Title: Chlorocebus sabaeus WW domain binding protein 2 (WBP2)

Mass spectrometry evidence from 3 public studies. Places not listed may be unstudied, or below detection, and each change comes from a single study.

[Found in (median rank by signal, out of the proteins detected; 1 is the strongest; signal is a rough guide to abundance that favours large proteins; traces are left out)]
* COS-7 cells  no. 3100 of 7900 (1 study)
* Vero E6 cells (Chlorocebus sabaeus with Severe acute respiratory syndrome coronavirus 2)  no. 2500 of 4300 (2 studies, 1700 to 3400)
* Vero E6 cells  no. 3100 of 6100 (1 study)